## mupP N-acetylmuramic acid 6-phosphate phosphatase, Pseudomonas putida

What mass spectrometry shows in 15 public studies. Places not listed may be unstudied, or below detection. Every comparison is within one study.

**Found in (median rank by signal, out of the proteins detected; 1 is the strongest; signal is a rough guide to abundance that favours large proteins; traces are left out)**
cultured cells; no. 740 of 2000 (15 studies, middle half 660 to 810)

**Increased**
engineered Pseudomonas putida KT2440 strain 2162 cells; gacA deletion vs parent strain: 2.2× (n=4)
engineered Pseudomonas putida KT2440 strain grown in M9 minimal medium; L-malate added to D-alanine vs D-alanine alone: 1.5× (n=3)
cells of engineered Pseudomonas putida KT2440 strains; evolved strain LSM1 vs parental strain JE3692, both in high sugar mixture medium: 1.6× (n=4)

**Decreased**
engineered Pseudomonas putida KT2440 strain grown in M9 minimal medium; p-coumarate added to D-alanine and L-malate vs D-alanine and L-malate alone: 1.9× (n=3)
Pseudomonas putida KT2440 wild-type strain cultures; acetate vs glucose as carbon source: 27× (n=3)
Pseudomonas putida KT2440 wild-type strain cultures; glucose with acetate vs glucose alone: 1.8× (n=3)
Pseudomonas putida KT2440 wild-type cells carrying plasmid pTE518; 1 g/L isoprenol vs glucose: 1.8× (n=2)
Pseudomonas putida KT2440 CRISPRi strains engineered for isoprenol production; CRISPRi PP_0813+PP_0814+PP_0815 vs control strain: 1.5× (n=3)
genome-reduced Pseudomonas putida KT2440 SEM1.4 cells grown on acetate minimal medium; gacA E197K and fabB L77P double mutant vs parental strain, both grown in 100 mM acetate: 2× (n=4)